# PRS1 (Ribose-phosphate pyrophosphokinase 1), Saccharomyces cerevisiae

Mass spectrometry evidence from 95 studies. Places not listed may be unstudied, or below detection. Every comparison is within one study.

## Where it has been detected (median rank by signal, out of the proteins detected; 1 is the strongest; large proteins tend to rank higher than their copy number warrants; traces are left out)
* cultured cells [no. 740 of 3000 (84 studies, middle half 610 to 890)]
* colonies [no. 1000 of 2500 (1 study)]
* meiotic cells [no. 1100 of 2600 (1 study)]

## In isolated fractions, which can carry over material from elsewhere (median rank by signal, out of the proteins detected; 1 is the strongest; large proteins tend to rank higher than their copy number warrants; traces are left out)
* cultured cells, 78,000 g pellet [no. 390 of 2800 (1 study)]
* cultured cells, ribosomes [no. 360 of 1900 (1 study)]
* cultured cells, cytosol [no. 430 of 2600 (1 study)]
* cultured cells, 24,000 g pellet [no. 570 of 3400 (1 study)]
* cultured cells, soluble fraction [no. 530 of 2700 (3 studies, 530 to 660)]
* cultured cells, insoluble fraction [no. 580 of 3000 (2 studies, 560 to 600)]
* cultured cells, 12,000 g pellet [no. 720 of 3600 (1 study)]
* cultured cells, nucleus [no. 770 of 3400 (2 studies, 560 to 980)]
* cultured cells, chromatin [no. 950 of 4000 (1 study)]
* cultured cells, 6,000 g pellet [no. 980 of 4000 (1 study)]

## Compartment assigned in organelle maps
* cytosol [yeast cells]

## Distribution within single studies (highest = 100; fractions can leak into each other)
* fractions of cultured cells: whole 100, crude membranes 52, carbonate-washed membranes 45, ER membranes, Rtn1 immunoisolation 25
* fractions of cultured cells: 100 kDa filter retentate 100
* fractions of cultured cells: cytosol 100, 78,000 g pellet 82, 24,000 g pellet 61, 12,000 g pellet 54, down to 1,000 g pellet 37

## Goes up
* Saccharomyces cerevisiae chemostat cultures at dilution rate 0.2 per hour; nitrogen limitation (C/N 50) vs carbon limitation: 1.5× (n=2)
* chromatin fraction of alpha-factor G1-arrested Saccharomyces cerevisiae cells; Zeocin vs untreated, in wild-type cells: 1.4× (n=3)
* Saccharomyces cerevisiae cells; 2 h recovery vs YPE growth, wild type: 1.7× (n=3)
* clarified lysate of Saccharomyces cerevisiae BY4742 cells from log-phase culture; desiccated and rehydrated soluble fraction vs total lysate: 1.6× (n=3)

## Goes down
* wild-type Saccharomyces cerevisiae cells grown in SCD medium; tunicamycin (4 h) vs untreated: 1.7× (n=4)
* BY4741 yeast cells; NatB catalytic subunit (naa20) knockout vs wild type, both in synthetic complete medium at 30 °C: 1.6× (n=4)
* sucrose gradient fractions of formaldehyde-crosslinked cytoplasmic extracts from Saccharomyces cerevisiae BY4741 cells; 10 mM 3-AT (15 min) vs untreated, monosome fraction: 2.2× (n=4)

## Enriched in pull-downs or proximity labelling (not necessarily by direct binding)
* TAP pull-downs from Saccharomyces cerevisiae BY4741 cells grown in YPD; Prp43-TAP pull-down vs untagged control pull-down: quantified only in Prp43-TAP (n=4)
* anti-FLAG pull-downs from lysed mitochondria of Saccharomyces cerevisiae; Phb2-FLAG pull-down vs untagged wild-type control, LDS elution: quantified only in Phb2-FLAG (n=3)

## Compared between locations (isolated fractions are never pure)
* high-speed sedimentation fractions of cross-linked lysate of Saccharomyces cerevisiae cells expressing Myc-tagged Tpk3; pellet vs supernatant fraction, unstressed: 7.7× lower (n=3)

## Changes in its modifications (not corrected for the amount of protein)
* S199 phosphorylation (P32895): Saccharomyces cerevisiae BY4741 cells; starvation vs exponential growth: 2.6× lower (n=2)
* S218 phosphorylation (P32895): Saccharomyces cerevisiae wild-type cells grown in synthetic dextrose complete medium; nitrogen starvation vs exponential growth, wild type: 8.1× lower (n=6)